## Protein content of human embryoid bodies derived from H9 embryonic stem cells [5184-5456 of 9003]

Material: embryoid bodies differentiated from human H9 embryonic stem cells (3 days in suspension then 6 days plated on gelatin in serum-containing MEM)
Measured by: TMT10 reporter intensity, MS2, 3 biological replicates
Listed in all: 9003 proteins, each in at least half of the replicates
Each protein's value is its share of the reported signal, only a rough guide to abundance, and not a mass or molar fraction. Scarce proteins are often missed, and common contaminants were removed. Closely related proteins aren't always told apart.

Gene	Description	Amount (ppm)
R3HCC1	R3H and coiled-coil domain-containing protein 1	34
FZD7	Frizzled-7	34
DDT/DDTL	D-dopachrome decarboxylase	34
FCF1	rRNA-processing protein FCF1 homolog	34
SDC1	Syndecan-1	34
COQ9	Ubiquinone biosynthesis protein COQ9, mitochondrial	34
IGFBP3	Insulin-like growth factor-binding protein 3	34
TMEM87A	Transmembrane protein 87A	34
RAD1	Cell cycle checkpoint protein RAD1	34
ZNF148	Zinc finger protein 148	34
UBE3D	E3 ubiquitin-protein ligase E3D	33
HRAS	GTPase HRas	33
TJP3	Tight junction protein ZO-3	33
HSD17B7	3-keto-steroid reductase/17-beta-hydroxysteroid dehydrogenase 7	33
SOX11	Transcription factor SOX-11	33
MAPRE3	Microtubule-associated protein RP/EB family member 3	33
RMI1	RecQ-mediated genome instability protein 1	33
PSMF1	Proteasome inhibitor PI31 subunit	33
ZFP91	E3 ubiquitin-protein ligase ZFP91	33
CTNND2	Catenin delta-2	33
MMRN1	Multimerin-1	33
METTL2B	tRNA N(3)-cytidine methyltransferase METTL2B	33
POGK	Pogo transposable element with KRAB domain	33
CCDC97	Coiled-coil domain-containing protein 97	33
ELOVL5	Very long chain fatty acid elongase 5	33
RABL2B/RABL2A	Rab-like protein 2B	33
THY1	Thy-1 membrane glycoprotein	33
WDTC1	WD and tetratricopeptide repeats protein 1	33
EPHB4	Ephrin type-B receptor 4	33
SENP7	Sentrin-specific protease 7	33
PXYLP1	2-phosphoxylose phosphatase 1	33
TRIM65	E3 ubiquitin-protein ligase TRIM65	33
TTC13	Tetratricopeptide repeat protein 13	33
MED6	Mediator of RNA polymerase II transcription subunit 6	33
GPAA1	GPI-anchor transamidase component GPAA1	33
MCF2L	Guanine nucleotide exchange factor DBS	33
FMNL3	Formin-like protein 3	33
SGO2	Shugoshin 2	33
GSTA4	Glutathione S-transferase A4	33
ARL14EP	ARL14 effector protein	33
PARS2	Probable proline--tRNA ligase, mitochondrial	33
TRMT11	tRNA (guanine(10)-N(2))-methyltransferase TRMT11	33
EVL	Ena/VASP-like protein	33
RIPOR1	Rho family-interacting cell polarization regulator 1	33
KMT2B	Histone-lysine N-methyltransferase 2B	33
WDR4	tRNA (guanine-N(7)-)-methyltransferase non-catalytic subunit WDR4	33
SQSTM1	Sequestosome-1	33
SEC22A	Vesicle-trafficking protein SEC22a	33
DAPK1	Death-associated protein kinase 1	33
PRMT9	Protein arginine N-methyltransferase 9	33
WWP2	NEDD4-like E3 ubiquitin-protein ligase WWP2	33
DPAGT1	UDP-N-acetylglucosamine--dolichyl-phosphate N-acetylglucosaminephosphotransferase	33
COMMD8	COMM domain-containing protein 8	33
CHCHD4	Mitochondrial intermembrane space import and assembly protein 40	33
JADE1	Protein Jade-1	33
C1orf122	Uncharacterized protein C1orf122	33
EPS8	Epidermal growth factor receptor kinase substrate 8	33
RANGRF	Ran guanine nucleotide release factor	33
RNASET2	Ribonuclease T2	33
BLOC1S6	Biogenesis of lysosome-related organelles complex 1 subunit 6	33
CKAP2L	Cytoskeleton-associated protein 2-like	33
AKAP11	A-kinase anchor protein 11	33
CRIPT	Cysteine-rich PDZ-binding protein	33
RYBP	RING1 and YY1-binding protein	33
GBP1	Guanylate-binding protein 1	33
TIMP3	Metalloproteinase inhibitor 3	33
RERE	Arginine-glutamic acid dipeptide repeats protein	33
SNX29	Sorting nexin-29	33
DIP2C	Disco-interacting protein 2 homolog C	33
TMBIM6	Bax inhibitor 1	33
NDUFB8	NADH dehydrogenase [ubiquinone] 1 beta subcomplex subunit 8, mitochondrial	33
RBMX2	RNA-binding motif protein, X-linked 2	33
RAD17	Cell cycle checkpoint protein RAD17	33
CD320	CD320 antigen	33
RABEPK	Rab9 effector protein with kelch motifs	32
PIAS4	E3 SUMO-protein ligase PIAS4	32
ZKSCAN1	Zinc finger protein with KRAB and SCAN domains 1	32
METTL17	Ribosome assembly protein METTL17, mitochondrial	32
GTF3C6	General transcription factor 3C polypeptide 6	32
NEK4	Serine/threonine-protein kinase Nek4	32
TPGS1	Tubulin polyglutamylase complex subunit 1	32
LDLRAP1	Low density lipoprotein receptor adapter protein 1	32
C7orf25	UPF0415 protein C7orf25	32
LAMTOR4	Ragulator complex protein LAMTOR4	32
BNIP1	Vesicle transport protein SEC20	32
BID	BH3-interacting domain death agonist	32
GLI2	Zinc finger protein GLI2	32
TMT1B	Thiol S-methyltransferase TMT1B	32
WASHC3	WASH complex subunit 3	32
NOTCH2	Neurogenic locus notch homolog protein 2	32
KHDC4	KH homology domain-containing protein 4	32
FBXL18	F-box/LRR-repeat protein 18	32
MRS2	Magnesium transporter MRS2 homolog, mitochondrial	32
ANTXR2	Anthrax toxin receptor 2	32
MED4	Mediator of RNA polymerase II transcription subunit 4	32
PIEZO1	Piezo-type mechanosensitive ion channel component 1	32
CAPN6	Calpain-6	32
SMURF2	E3 ubiquitin-protein ligase SMURF2	32
PRKCZ	Protein kinase C zeta type	32
ICE2	Little elongation complex subunit 2	32
CHPF2	Chondroitin sulfate glucuronyltransferase	32
GMEB2	Glucocorticoid modulatory element-binding protein 2	32
SLC16A3	Monocarboxylate transporter 4	32
ESRP2	Epithelial splicing regulatory protein 2	32
NEFM	Neurofilament medium polypeptide	32
GINS2	DNA replication complex GINS protein PSF2	32
MVK	Mevalonate kinase	32
FAP	Prolyl endopeptidase FAP	32
FAM83G	Protein FAM83G	32
FLCN	Folliculin	32
PGM5	Phosphoglucomutase-like protein 5	32
EFR3A	Protein EFR3 homolog A	32
SRR	Serine racemase	32
DNAJC17	DnaJ homolog subfamily C member 17	32
KGD4	Alpha-ketoglutarate dehydrogenase component 4	32
INSYN2B	Protein INSYN2B	32
TTC17	Tetratricopeptide repeat protein 17	32
NFAT5	Nuclear factor of activated T-cells 5	32
CARNMT1	Carnosine N-methyltransferase	32
LGALS8	Galectin-8	32
DTL	Denticleless protein homolog	32
CBLB	E3 ubiquitin-protein ligase CBL-B	32
TDRP	Testis development-related protein	32
UQCC2	Ubiquinol-cytochrome c reductase complex assembly factor 2	32
SLC27A4	Long-chain fatty acid transport protein 4	32
DHX35	Probable ATP-dependent RNA helicase DHX35	32
MED18	Mediator of RNA polymerase II transcription subunit 18	32
FUT8	Alpha-(1,6)-fucosyltransferase	32
SIN3B	Paired amphipathic helix protein Sin3b	32
CXXC5	CXXC-type zinc finger protein 5	32
PAIP2	Polyadenylate-binding protein-interacting protein 2	32
SIKE1	Suppressor of IKBKE 1	32
SLC25A29	Mitochondrial basic amino acids transporter	32
SCUBE1	Signal peptide, CUB and EGF-like domain-containing protein 1	32
NHP2	H/ACA ribonucleoprotein complex subunit 2	32
GTSE1	G2 and S phase-expressed protein 1	32
TAF2	Transcription initiation factor TFIID subunit 2	32
POMP	Proteasome maturation protein	32
FCHSD2	F-BAR and double SH3 domains protein 2	32
TMX4	Thioredoxin-related transmembrane protein 4	32
APOO	MICOS complex subunit MIC26	32
AP1S2	AP-1 complex subunit sigma-2	32
PTN	Pleiotrophin	32
LSM12	Protein LSM12	31
SMG9	Nonsense-mediated mRNA decay factor SMG9	31
ZNF574	Zinc finger protein 574	31
SVIP	Small VCP/p97-interacting protein	31
CDC20	Cell division cycle protein 20 homolog	31
DCAF16	DDB1- and CUL4-associated factor 16	31
SS18	Protein SSXT	31
GPR89B/GPR89A	Golgi pH regulator B	31
RFT1	Man(5)GlcNAc(2)-PP-dolichol translocation protein RFT1	31
ATG12	Ubiquitin-like protein ATG12	31
POMK	Protein O-mannose kinase	31
CENPI	Centromere protein I	31
LDAF1	Lipid droplet assembly factor 1	31
UBL7	Ubiquitin-like protein 7	31
DMXL2	DmX-like protein 2	31
PJA2	E3 ubiquitin-protein ligase Praja-2	31
CLCN7	H(+)/Cl(-) exchange transporter 7	31
WASF3	Actin-binding protein WASF3	31
SRGAP3	SLIT-ROBO Rho GTPase-activating protein 3	31
GNPDA2	Glucosamine-6-phosphate deaminase 2	31
NQO2	Ribosyldihydronicotinamide dehydrogenase [quinone]	31
KIAA0319L	Dyslexia-associated protein KIAA0319-like protein	31
ITM2C	Integral membrane protein 2C	31
TRAPPC6B	Trafficking protein particle complex subunit 6B	31
MEAF6	Chromatin modification-related protein MEAF6	31
ARL1	ADP-ribosylation factor-like protein 1	31
KDM4A	Lysine-specific demethylase 4A	31
NAA30	N-alpha-acetyltransferase 30	31
SHARPIN	Sharpin	31
NADK	NAD kinase	31
GOLGA1	Golgin subfamily A member 1	31
UQCRH/UQCRHL	Cytochrome b-c1 complex subunit 6, mitochondrial	31
CCDC59	Thyroid transcription factor 1-associated protein 26	31
METTL1	tRNA (guanine-N(7)-)-methyltransferase	31
NUBPL	Iron-sulfur cluster transfer protein NUBPL	31
RBM4B	RNA-binding protein 4B	31
POLG2	DNA polymerase subunit gamma-2	31
FKBPL	FK506-binding protein-like	31
MRPL54	Large ribosomal subunit protein mL54	31
SECISBP2	Selenocysteine insertion sequence-binding protein 2	31
NPEPL1	Probable aminopeptidase NPEPL1	31
RNF14	E3 ubiquitin-protein ligase RNF14	31
RBIS	Ribosomal biogenesis factor	31
BICRA	BRD4-interacting chromatin-remodeling complex-associated protein	31
GTF2H4	General transcription factor IIH subunit 4	31
NECAP2	Adaptin ear-binding coat-associated protein 2	31
CBX8	Chromobox protein homolog 8	31
RAB43	Ras-related protein Rab-43	31
H3-7	Histone H3-7	31
ARHGEF10L	Rho guanine nucleotide exchange factor 10-like protein	31
ZFYVE9	Zinc finger FYVE domain-containing protein 9	31
GEMIN7	Gem-associated protein 7	31
PCYT1B	Choline-phosphate cytidylyltransferase B	31
SIGMAR1	Sigma non-opioid intracellular receptor 1	31
SKA1	SKA complex subunit 1	31
BCS1L	Mitochondrial chaperone BCS1	31
CWC25	Pre-mRNA-splicing factor CWC25 homolog	31
MMP3	Stromelysin-1	31
CDK14	Cyclin-dependent kinase 14	31
ZNF146	Zinc finger protein OZF	31
EDEM3	ER degradation-enhancing alpha-mannosidase-like protein 3	31
UXS1	UDP-glucuronic acid decarboxylase 1	31
MYSM1	Deubiquitinase MYSM1	31
TRAPPC13	Trafficking protein particle complex subunit 13	31
APOL2	Apolipoprotein L2	30
TSPAN6	Tetraspanin-6	30
ARL15	ADP-ribosylation factor-like protein 15	30
E2F5	Transcription factor E2F5	30
GNB1L	Guanine nucleotide-binding protein subunit beta-like protein 1	30
PIGG	GPI ethanolamine phosphate transferase 2, catalytic subunit	30
GATC	Glutamyl-tRNA(Gln) amidotransferase subunit C, mitochondrial	30
LIN54	Protein lin-54 homolog	30
EIF2AK3	Eukaryotic translation initiation factor 2-alpha kinase 3	30
VKORC1L1	vitamin-K-epoxide reductase (warfarin-sensitive)	30
C19orf47	Uncharacterized protein C19orf47	30
TRIM16	Tripartite motif-containing protein 16	30
IBA57	Iron-sulfur cluster assembly factor IBA57, mitochondrial	30
MAF1	Repressor of RNA polymerase III transcription MAF1 homolog	30
MTM1	Myotubularin	30
PFDN4	Prefoldin subunit 4	30
BOLA1	BolA-like protein 1	30
ODF2	Outer dense fiber protein 2	30
PPP2R5C	Serine/threonine-protein phosphatase 2A 56 kDa regulatory subunit gamma isoform	30
SBF2	Myotubularin-related protein 13	30
TGFBRAP1	Transforming growth factor-beta receptor-associated protein 1	30
TOM1L2	TOM1-like protein 2	30
PSMC3IP	Homologous-pairing protein 2 homolog	30
IMPDH1	Inosine-5'-monophosphate dehydrogenase 1	30
DPY19L3	Protein C-mannosyl-transferase DPY19L3	30
SPICE1	Spindle and centriole-associated protein 1	30
FILIP1	Filamin-A-interacting protein 1	30
SLC35A1	CMP-sialic acid transporter	30
PYCR3	Pyrroline-5-carboxylate reductase 3	30
C2CD4C	C2 calcium-dependent domain-containing protein 4C	30
RIOK3	Serine/threonine-protein kinase RIO3	30
RAB33A	Ras-related protein Rab-33A	30
SLC25A46	Mitochondrial outer membrane protein SLC25A46	30
C2orf76	UPF0538 protein C2orf76	30
GLRX5	Glutaredoxin-related protein 5, mitochondrial	30
MT1X	Metallothionein-1X	30
NABP2	SOSS complex subunit B1	30
CEP112	Centrosomal protein of 112 kDa	30
GNAO1	Guanine nucleotide-binding protein G(o) subunit alpha	30
ALG8	Dolichyl pyrophosphate Glc1Man9GlcNAc2 alpha-1,3-glucosyltransferase	30
RNF220	E3 ubiquitin-protein ligase RNF220	30
PINX1	PIN2/TERF1-interacting telomerase inhibitor 1	30
MTMR14	Phosphatidylinositol-3,5-bisphosphate 3-phosphatase MTMR14	30
TSPAN14	Tetraspanin-14	30
POT1	Protection of telomeres protein 1	30
KDM6A	Lysine-specific demethylase 6A	30
KNSTRN	Small kinetochore-associated protein	30
WNT5A	Protein Wnt-5a	30
RPS6KB2	Ribosomal protein S6 kinase beta-2	30
TUBGCP4	Gamma-tubulin complex component 4	30
SLC25A15	Mitochondrial ornithine transporter 1	30
GOLT1B	Vesicle transport protein GOT1B	30
BLTP1	Bridge-like lipid transfer protein family member 1	30
POP4	Ribonuclease P protein subunit p29	30
ATRN	Attractin	30
SLIT3	Slit homolog 3 protein	30
CREG1	Protein CREG1	30
PTBP3	Polypyrimidine tract-binding protein 3	30
MALSU1	Mitochondrial assembly of ribosomal large subunit protein 1	30
SAP30L	Histone deacetylase complex subunit SAP30L	30
MIF4GD	MIF4G domain-containing protein	30
ZC3H6	Zinc finger CCCH domain-containing protein 6	30
ZBTB16	Zinc finger and BTB domain-containing protein 16	30
METTL25	Probable methyltransferase-like protein 25	30
CHDH	Choline dehydrogenase, mitochondrial	30
TASOR2	Protein TASOR 2	30